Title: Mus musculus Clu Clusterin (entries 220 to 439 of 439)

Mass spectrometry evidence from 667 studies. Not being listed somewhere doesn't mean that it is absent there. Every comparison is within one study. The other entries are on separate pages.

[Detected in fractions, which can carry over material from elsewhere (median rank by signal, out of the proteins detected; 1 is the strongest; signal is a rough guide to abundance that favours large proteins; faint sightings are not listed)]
- cortical cultures, culture medium | rank 23 of 2500 (1 study)
- blood plasma, extracellular vesicles | rank 20 of 1500 (3 studies, 20 to 120)
- prostate dorsolateral lobe, extracellular matrix | rank 27 of 1200 (1 study)
- blood serum, glycoprotein enrichment | rank 20 of 600 (1 study)
- blood serum, LDL | rank 19 of 400 (1 study)
- cerebrospinal fluid, depleted of abundant proteins | rank 15 of 220 (1 study)
- liver, extracellular matrix | rank 56 of 2800 (1 study)
- Engelbreth-Holm-Swarm sarcoma, extracellular matrix | rank 47 of 1600 (1 study)
- iKras PDAC cells, RNA-bound proteins (OOPS interface) | rank 58 of 2200 (1 study)
- hippocampus, senile plaques | rank 20 of 250 (1 study)
- blood serum, depleted of abundant proteins | rank 35 of 740 (5 studies, 20 to 43)
- pancreas, extracellular matrix-enriched fraction | rank 46 of 1200 (1 study)
- Matrigel, extracellular matrix | rank 30 of 460 (1 study)
- prostate organoids, culture medium | rank 25 of 310 (1 study)
- blood serum, chylomicrons | rank 26 of 320 (1 study)
- MC38 cells, culture medium | rank 69 of 1800 (1 study)
- Renca cells, extracellular vesicles | rank 61 of 840 (1 study)
- blood serum, VLDL | rank 66 of 960 (1 study)
- bronchoalveolar lavage fluid, extracellular vesicles | rank 38 of 280 (2 studies, 27 to 49)
- blood plasma, VLDL | rank 30 of 170 (1 study)
- blood serum, HDL | rank 60 of 610 (1 study)
- primary neurons, secretome | rank 24 of 97 (1 study)
- blood plasma, extracellular vesicles (Mus musculus with Homo sapiens with Plasmodium vivax) | rank 45 of 250 (1 study)
- blood plasma, depleted of abundant proteins | rank 35 of 150 (2 studies, 23 to 47)
- pancreatic islets, culture medium | rank 34 of 110 (1 study)
- TKE2 cells, extracellular vesicles | rank 120 of 1200 (1 study)
- lung, nuclear extract | rank 370 of 7400 (1 study)
- primary neurons, culture medium | rank 99 of 470 (1 study)
- heart, amyloid fibrils | rank 81 of 310 (1 study)
- blood serum, extracellular vesicles (Mus musculus with Leishmania infantum) | rank 84 of 280 (1 study)
- cortical cultures, culture medium (Mus musculus with Human alphaherpesvirus 1) | rank 300 of 2600 (1 study)
- pancreas, peptide fraction (molecular weight cut-off filtrate) | rank 130 of 470 (1 study)
- brain endothelial cells, culture medium | rank 270 of 2000 (1 study)
- kidney, nuclear extract | rank 620 of 7200 (1 study)
- pancreas, soluble fraction | rank 500 of 4000 (1 study)
- lung, insoluble fraction | rank 360 of 2000 (1 study)
- dental epithelium, nucleus | rank 370 of 2000 (1 study)
- tail tendon, soluble fraction | rank 420 of 2600 (1 study)
- spinal cord, insoluble fraction | rank 530 of 3800 (1 study)
- B16-F1R2 cells, extracellular vesicles | rank 360 of 1500 (1 study)
- brain, synaptic vesicles | rank 660 of 3100 (1 study)
- brain, extracellular vesicles | rank 690 of 2900 (2 studies, 450 to 930)
- mesothelial cells, membranes | rank 1000 of 6000 (1 study)
- cortical neuron neurites, neurites | rank 880 of 4500 (1 study)
- heart, mitochondria | rank 750 of 3000 (1 study)
- primary hepatocytes, insoluble fraction | rank 650 of 2200 (1 study)
- heart, membranes | rank 980 of 4900 (1 study)
- hippocampus, synaptosomes | rank 970 of 4800 (5 studies, 380 to 1700)
- heart, decellularized extracellular matrix | rank 760 of 2600 (1 study)
- cerebral cortex, synaptoneurosomes | rank 1400 of 8600 (1 study)
- cortical neuron soma, soma | rank 1200 of 5800 (1 study)
- hippocampus, P2 membrane fraction | rank 820 of 2900 (1 study)
- liver, post-nuclear supernatant | rank 960 of 3800 (1 study)
- 9091 pancreatic cancer cells, culture medium | rank 820 of 2700 (1 study)
- cerebral cortex, cytosol | rank 1500 of 8200 (1 study)
- brain, membranes | rank 1100 of 3900 (3 studies, 890 to 1100)
- epiblast stem cells, chromatin | rank 1100 of 4000 (1 study)
- cerebral cortex, synaptosomes | rank 1400 of 6400 (2 studies, 940 to 1800)
- heart left ventricle, soluble fraction | rank 1100 of 3800 (1 study)
- striatum, synaptosomes | rank 1600 of 7800 (1 study)
- liver, nuclear extract | rank 1500 of 6500 (1 study)
- brain, synaptoneurosomes | rank 1200 of 4300 (1 study)
- liver, cytoplasm | rank 1500 of 6600 (1 study)
- brain endothelial cells, extracellular vesicles | rank 1300 of 4900 (1 study)
- hippocampus, cytosol | rank 1600 of 7800 (1 study)
- brain microvessels, microvascular fragments | rank 2400 of 9100 (1 study)

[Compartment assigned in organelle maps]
- plasma membrane | liver

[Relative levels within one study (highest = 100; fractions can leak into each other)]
- right atrium 100, left atrium 81, left ventricle 28, right ventricle 25
- tendon 100, muscle-tendon junction 19, skeletal muscle 13
- BV-2 cells 100, microglia 74, cultured microglia 40
- hippocampus 100, cerebral cortex 88, cerebellum 34
- subcutaneous white adipose tissue 100, heart 93, gonadal adipose tissue 86, lung 78, down to small intestine 17
- sciatic nerve 100, paw skin 67, dorsal root ganglion 38, dorsal spinal cord 33
- fractions of 4T1 cells: small extracellular vesicles 100, 2800 g pellet 24, large extracellular vesicles 23, motile vesicles 11, down to blebbisomes 2

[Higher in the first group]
- low-quality vs standard-quality feeder layer, medium at 16 h — conditioned medium of lethally irradiated mouse 3T3-J2 fibroblast feeder cells — 12x (n=3)
- obese vs lean mice, ultracentrifugation-isolated AdEVs — adipocyte-derived extracellular vesicles from epididymal white adipose tissue of male C57BL/6J mice, isolated by ultracentrifugation — 3.9x (n=4)
- day 17 vs day 15 — amniotic fluid of mouse fetuses — 2x (n=3)
- day 17 vs day 11 — amniotic fluid of mouse fetuses — 3x (n=3)
- high-fat diet vs normal chow diet — aorta arch of adult male Ldlr-/- mice — 3.8x (n=5)
- high-fat diet vs regular chow diet, 3 months — aorta of Ldlr-deficient mice — 1.8x (n=4)
- high-fat diet vs regular chow diet, 6 months — aorta of Ldlr-deficient mice — 4.1x (n=4)
- malaria-associated ARDS at 7 days post-infection vs uninfected control — serum of adult male DBA/2 mice — 1.6x (n=4)
- malaria-associated ARDS at 7 days post-infection vs uninfected control — DTT/ACN-treated serum of adult male DBA/2 mice — 3x (n=4)
- amyloid plaques of APPPS1-21 mice vs regions of non-transgenic littermates — laser-microdissected brain tissue regions of mice — 93x (n=6)
- tissue adjacent to plaques in APPPS1-21 mice vs regions of non-transgenic littermates — laser-microdissected brain tissue regions of mice — 10x (n=6)
- 4 weeks vs 1 week of age — brain of C57BL/6J mice — 1.8x (n=9)
- carbon black (162 µg, day 1) vs vehicle control — bronchoalveolar lavage fluid of mice after intratracheal instillation — 2x (n=3)
- LPS (48 h) vs unchallenged, wild type mice — bronchoalveolar lavage fluid of mice — 1.7x
- LPS (48 h) vs unchallenged, mannose receptor knockout mice — bronchoalveolar lavage fluid of mice — 1.7x
- Emc3 knockout vs floxed control — brown adipose tissue of mice — 1.6x (n=3)
- 24 h starvation vs untreated — cultured Kras-driven mouse cancer cells (PMXS vector control line) — 1.5x (n=3)
- APP transgenic vs wild type, both vehicle-treated — cortical membrane fraction of female B6C3F1/J mice, reconstituted in peptidiscs — 1.7x (n=3)
- A30P alpha-synuclein transgenic vs wild type, at 18 months of age — cerebrospinal fluid of mice — 1.9x (n=6)
- 18 months vs 3 months of age, A30P transgenic — cerebrospinal fluid of mice — 1.9x (n=6)
- 5xFAD (isotype IgG) vs wild type (PBS) — cerebrospinal fluid of adult female mice — 3.1x (n=5)
- Citrobacter rodentium infection (14 days) vs uninfected, in Dhps floxed mice — isolated colonic epithelial cells of mice — quantified only in floxed infected (n=4)
- Citrobacter rodentium infection (14 days) vs uninfected, in epithelial Dhps-deleted mice — isolated colonic epithelial cells of mice — 5.4x (n=3)
- epithelial Dhps deletion vs floxed control, both infected with Citrobacter rodentium — isolated colonic epithelial cells of mice — 5.8x (n=3)
- wild-type C. rodentium-attached cells (6 dpi) vs uninfected — EpCAM+ colonic epithelial cells sorted from distal colon of C57BL/6 mice — 1.6x (n=3)
- CRM12 C. rodentium-attached cells (6 dpi) vs uninfected — EpCAM+ colonic epithelial cells sorted from distal colon of C57BL/6 mice — 1.5x (n=3)
- C. rodentium-attached vs non-attached cells, wild-type infection at 6 dpi — EpCAM+ colonic epithelial cells sorted from distal colon of C57BL/6 mice — 1.9x (n=3)
- C. rodentium-attached vs non-attached cells, CRM12 infection at 6 dpi — EpCAM+ colonic epithelial cells sorted from distal colon of C57BL/6 mice — 1.7x (n=3)
- lysolecithin lesion at 7 dpi vs no injection — corpus callosum of mice — 1.9x (n=4)
- lysolecithin lesion at 14 dpi vs no injection — corpus callosum of mice — 2x (n=5)
- treated vs untreated — distal colon of mice — 2.8x (n=8)
- Dmxl1 and Dmxl2 double knockout vs control sgRNA — conditioned Opti-MEM medium (secretome) of doxycycline-induced Cas9 mouse embryonic fibroblasts — 110x (n=5)
- 50 nM rapamycin (40 h) vs DMSO in Ctu1 knockout cells — mouse EPP2 pancreatic cancer cells with doxycycline-induced Cas9 — 1.5x (n=5)
- Bud23 knockout (Mck-Cre) vs Cre-negative littermate control — hearts of 26-day-old Bud23 fl/fl mice — 2.1x (n=3)
- heterozygous Chchd10 mutant knock-in vs wild type — heart tissue of mice — 2.1x (n=4)
- aged (24 months) vs young (2 months) — decellularized extracellular matrix of heart tissue from mice — 1.6x (n=3)
- AAV wild-type Rbm20 vs PBS, in wild-type mice — hearts of mice — 2.1x (n=4)
- 6-AN/Cys@ZIF-8 (24 h) vs untreated — mouse Hepa1-6 hepatoma cells — 5x (n=4)
- TGFB1 vs untreated, in wild-type hepatocytes — conditioned medium (secretome) of cultured wild-type mouse hepatocytes — 1.6x (n=4)
- 7 days after traumatic brain injury vs sham — dentate gyrus bottom of the hippocampus of mice, laser-microdissected — 4.8x (n=3)
- 5XFAD vs wild-type at 5 months of age — hippocampus of 5-month-old mice — 4.4x (n=3)
- pilocarpine-induced status epilepticus vs mock treatment, both 24 h after, diazepam given to both — hippocampus of adult male C57BL/6N mice — 1.7x (n=4)
- 5xFAD vs wild type — hippocampus of mice — 1.9x (n=6)
- 5xFAD vs wild type, both placebo-treated — P2 crude membrane fraction of hippocampus from mice — 1.8x (n=7)
- Tg-SwDI vs wild type, both placebo treated — hippocampus of female mice — 1.5x (n=4)
- high-fat diet-induced obesity vs chow-fed control — inguinal white adipose tissue of adult male C57BL/6J mice — 1.9x (n=5)
- wild-type Citrobacter rodentium infection vs uninfected — intestinal epithelial cells isolated from the colon of mice — 1.4x (n=2)
- unilateral ureteral obstruction vs sham operation — kidney of adult mice — 13x (n=5)
- sepsis-associated acute kidney injury vs sepsis without kidney injury, both 24 h after LPS — kidney of adult male C57BL/6 mice — 1.9x (n=6)
- ischemia-reperfusion injury vs sham, both on control diet — kidney of male mice — 3.4x (n=3)
- ischemia-reperfusion injury vs sham, both on methionine-deprived diet — kidney of male mice — 2.1x (n=3)
- Pkd1nl/nl vs wild type — extracted fraction of kidneys from mice — 5.3x (n=4)
- liver-specific Uox knockout vs control — kidney of mice with hepatocyte-specific Uox deletion and control mice — 1.7x (n=6)
- high-fat diet, L-NAME and chronic hypoxia vs standard chow diet — left ventricle of adult mice — 1.5x (n=5)
- DEN-induced tumor vs saline-treated liver — mitochondria isolated from liver of adult C3H/HeJ mice — 1.8x (n=8)
- DEN-induced tumor vs nontumor tissue of DEN-treated mice — mitochondria isolated from liver of adult C3H/HeJ mice — 2.3x (n=9)
- Apc/Smad4 intestinal cancer cachexia vs wild-type littermates, males — liver of C57BL/6N-background mice — 1.5x (n=2)
- SEKI melanoma xenograft cachexia vs tumour-free controls, females — liver of BALB/c nude mice — 1.6x (n=2)
- SEKI melanoma xenograft cachexia vs tumour-free controls, males — liver of BALB/c nude mice — 1.7x (n=2)
- CCl4 vs olive oil control — liver of male C57BL/6 mice — 3.9x (n=3)
- hepatocyte Tsc1 knockout with RagA GTP vs wild type — livers of adult female mice after 24 h fasting — 4.2x (n=4)
- advanced NASH (fibrotic) vs normal — liver of mice — 2.2x (n=8)
- high-fat diet vs regular chow diet, 6 months — liver of Ldlr-deficient mice — 1.9x (n=6)
- hepatocyte-specific Atg7 knockout vs control — cytoplasmic fraction of livers from 3-month-old C57BL/6 mice — 4.6x
- hepatocyte Atg7 knockout with p62 S351A vs control — cytoplasmic fraction of livers from 3-month-old C57BL/6 mice — 3.7x
- hepatocyte Atg7 knockout with p62 T352A vs control — cytoplasmic fraction of livers from 3-month-old C57BL/6 mice — 2.5x
- C26 tumour-bearing cachexia vs PBS control, both vehicle-treated — liver of adult male CD2F1 mice — 1.6x (n=4)
- old (24 months) vs young (3 months) — whole lung of C57BL/6 mice — 1.7x (n=4)
- LPS vs saline control — lung of adult male C57BL/6 mice — 1.6x (n=3)
- bleomycin (21 days) vs PBS, in wild type — lung of adult C57BL/6J mice — 1.7x (n=3)
- 450 mOsm/l medium vs 350 mOsm/l control, both at 37 °C — quiescent primary lung fibroblasts from mice, grown to confluence in culture — 1.4x (n=2)
- Cln3Δex7/8 homozygous vs control, at 12 months of age — acutely isolated (CD11b MACS) microglia from mice — 2.3x (n=4)
- rd10 (vehicle-treated) vs normal C57BL/6J — neural retina of mice at postnatal day 18 — 2.1x (n=4)
- postnatal day 10 vs day 5 — oocytes isolated from mouse ovaries — 3.2x (n=6)
- postnatal day 15 vs day 10 — oocytes isolated from mouse ovaries — 22x (n=6)
- cerulein-induced acute pancreatitis vs sham — pancreas of mice — 13x (n=6)
- treated vs untreated — proximal colon of mice — 3x (n=8)
- homozygous Gpatch11 exon 4 deletion mutant vs wild type — retina of Gpatch11 wild-type and mutant mice, total lysate (input) — 2x (n=4)
- AdipoR1 knockout vs wild type — neural retina of mice — 2.4x (n=6)
- rd10 retinal degeneration vs wild type, both dark-reared — retina of dark-reared C57BL/6J mice at about postnatal day 37 — 2.8x (n=4)
- rd10 retinal degeneration vs wild type — retinas of young adult C57BL/6J mice raised in the dark until P28 then in cyclic light — 3.3x (n=6)
- Pkp2 conditional knockout vs control — right ventricle of mice — 3.7x (n=5)
- 14-week-old vs 4-week-old females — sciatic nerve of C57BL/6J mice — 1.5x (n=3)
- homozygous R349P desmin knock-in vs wild type, type I fibers — laser-microdissected type I fibers of soleus and tibialis anterior muscle from mice — quantified only in HOM type I (n=3)
- skin incision vs sham — skin of mice — 4.8x (n=3)
- Tmem232 knockout vs wild type — sperm from the cauda epididymis of 8-week-old male mice — 3.2x (n=3)
- zygotene vs leptotene spermatocytes — sorted male germ cells from mouse testis — 1.7x (n=3)
- 4 weeks vs 1 week of age — spleen of C57BL/6J mice — 1.9x (n=10)
- 8 weeks vs 4 weeks of age — spleen of C57BL/6J mice — 1.6x (n=10)
- glutamatergic neuron-specific Fbxo7 knockout vs wild type — synaptic membrane fraction from striatum of mice — 2.6x (n=3)
- female vs male, in aged mice — tear fluid of C57BL/6 mice — 1.9x (n=9)
- NHWD870 (4 mg/kg, 3 weeks) vs untreated — testis of six-week-old male C57 mice — 1.6x (n=3)

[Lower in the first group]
- LPS + IL-4 stimulation vs naive — primary B cells from mouse lymph nodes, activated in culture — quantified only in naive (n=3)
- activated vs naive — primary B cells from mouse lymph nodes — quantified only in Naive (n=3)
- LPS and IL-4 (24 h) vs naive — CD19+ B cells sorted from lymph nodes of adult C57BL/6 mice — quantified only in naive (n=3)
- anti-IgM (40 h) vs naive — B cells purified from lymph nodes of adult C57BL/6 mice — quantified only in naive (n=3)
- anti-IgM + anti-CD40 (40 h) vs naive — B cells purified from lymph nodes of adult C57BL/6 mice — quantified only in naive (n=3)
- anti-IgM + anti-CD40 + IL-4 (40 h) vs naive — B cells purified from lymph nodes of adult C57BL/6 mice — quantified only in naive (n=3)
- anti-IgM + IL-4 (40 h) vs naive — B cells purified from lymph nodes of adult C57BL/6 mice — quantified only in naive (n=3)
- 1 µM angiotensin II vs control — small extracellular vesicles from mouse brain endothelial cells — 2x (n=3)
- JQ1 vs no inhibitor, both with poly I:C — extracellular vesicles from bronchoalveolar lavage fluid of C57BL/6J mice — 2.6x (n=6)
- ZL0454 vs no inhibitor, both with poly I:C — extracellular vesicles from bronchoalveolar lavage fluid of C57BL/6J mice — 4.5x (n=6)
- CD3/CD28 stimulation for 48 h vs not stimulated, Foxk1 knockout — CD8+ T cells from wild-type mice — quantified only in KO unstimulated (n=4)
- Pex2 knockout vs control — cerebral cortex of 10-day-old mice — 1.6x (n=5)
- neonatal vs normal-hearing adult — cochleae of male BALB/c mice vs cochleae of adult male BALB/c mice — 4.6x (n=3)
- cyclopiazonic acid (36 h) vs untreated — cranial motor neurons induced from mouse embryonic stem cells — 1.6x (n=2)
- Ssbp1 knockout vs control — ultrapure mitochondria isolated from hearts of 17-week-old mice — 2x (n=5)
- Rbm20 P635L knock-in vs wild type — NP-40 soluble fraction of left ventricles of 14-17 week old mice — 1.3x (n=6)
- differentiated enterocyte-like state (Wnt inhibition with IWP-2) vs crypt-like state (Wnt stimulation with CHIR99021) — mini-gut organoids grown from mouse Lgr5+ intestinal stem cells in Matrigel — 3.5x (n=3)
- differentiated enterocyte-like state (Wnt inhibition with IWP-2) vs crypt-like state (Wnt stimulation with CHIR99021) — culture medium of mini-gut organoids grown from mouse Lgr5+ intestinal stem cells — 18x (n=2)
- differentiated (Wnt inhibition, IWP-2) vs crypt-like (Wnt stimulation, CHIR99021) — mini-gut organoids grown in Matrigel from mouse Lgr5+ intestinal stem cells — 3.6x (n=3)
- methionine-deprived diet vs control diet, both after ischemia-reperfusion injury — kidney of male mice — 1.6x (n=3)
- Slc33a1 knockout with empty vector vs Slc33a1 cDNA add-back — Slc33a1 knockout KPK mouse lung cancer cells — 2.1x (n=3)
- NPLC0393 vs no NPLC0393, both with CCl4 — liver of male C57BL/6 mice — 3.5x (n=3)
- IMT vs vehicle, both on a chow diet — ultrapure mitochondria isolated from liver of adult male C57BL/6N mice on a chow diet — 1.7x (n=3)
- IMT vs vehicle, both on a high-fat diet — ultrapure mitochondria isolated from liver of adult male C57BL/6N mice on a high-fat diet — 1.5x (n=3)
- Adh5 knockout vs wild type, both bleomycin-treated — lung of adult C57BL/6J mice — 1.6x (n=3)
- lorlatinib vs DMSO — mouse lung tumor-derived cells expressing Eml4-Alk variant 3 — quantified only in V3 DMSO (n=4)
- Ndufs4 knockout vs non-targeting control — allograft tumors of mouse melanoma cells grown in C57BL/6 mice — 2.2x (n=4)
- Tmed6 knockdown vs control — mouse MIN6 pancreatic beta-cells — 1.8x (n=4)
- BB94 vs DMSO — conditioned medium of cultured pancreatic cancer cells derived from KPCP mouse tumors — 1.5x (n=3)
- Pax6+/- mutant vs Pax6+/+ control, basal tears — tears of adult female mice — 2.2x (n=5)

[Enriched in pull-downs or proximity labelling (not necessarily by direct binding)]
- anti-IgLON5 antibody-induced IgLON5 cluster proximity labeling vs control IgG labeling — primary hippocampal neurons from wild-type neonatal mice cultured to DIV12, biotinylated by antibody-guided proximity labeling — 2.8x (n=4)
- anti-Z-AAT immunoprecipitation in PiZ mice vs in wild-type mice — anti-human alpha-1 antitrypsin immunoprecipitates from livers of male C57BL/6J mice — quantified only in AAT IP PiZ (n=4)

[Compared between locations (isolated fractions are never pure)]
- MoVes vs small EVs — extracellular vesicles from mouse 4T1 breast cancer cells — 8x lower (n=3)
- MoVes vs large EVs — extracellular vesicles from mouse 4T1 breast cancer cells — 2.4x lower (n=3)
- amyloid plaques vs adjacent tissue, in APPPS1-21 mice — laser-microdissected brain tissue regions of mice — 7.2x higher (n=6)
- MDVs vs parental mitochondria, PINK1 wild-type — Mus musculus brain — 11x higher (n=3)
- MDVs vs parental mitochondria, PINK1 knockout — Mus musculus brain — 7.3x higher (n=3)
- brain capillary fraction vs whole brain lysate — Mus musculus — 1.8x lower (n=4)
- isolated brain endothelial cells vs full brain tissue — Mus musculus — 2x lower (n=4)
- cerebellum vs hippocampus, males — Mus musculus synaptic membranes — 2.2x lower (n=4)
- GFP-positive interneurons vs GFP-negative cells, both sham — Mus musculus — 3.6x lower (n=6)
- cTECs vs mTECs — Mus musculus — 2.1x lower (n=3)
- kidney vs liver, ZT4 — Mus musculus nuclear extract — 3.1x higher (n=3)
- kidney vs liver, ZT7 — Mus musculus nuclear extract — 2.1x higher (n=3)
- left atrium vs left ventricle — heart tissue of mice — 2.8x higher (n=3)
- lung vs kidney — Mus musculus — quantified only in lung (n=3)
- lung vs liver — Mus musculus membranes — 7.1x higher (n=3)
- lung vs liver, ZT7 — Mus musculus nuclear extract — 4x higher (n=3)
- lung vs liver, ZT10 — Mus musculus nuclear extract — 6.4x higher (n=3)
- outer nuclear layer vs photoreceptor segments, in control mice — Mus musculus — 5.9x lower (n=6)
- right atrium vs right ventricle — heart tissue of mice — 3.3x higher (n=3)
- epithelial cell-enriched fraction vs whole jejunum tissue — Mus musculus — 1.6x lower (n=9)
- tendon vs central muscle — soleus muscle of mice, dissected into parts — 7.6x higher (n=4)
- tendon vs muscle-tendon junction — soleus muscle of mice, dissected into parts — 5x higher (n=4)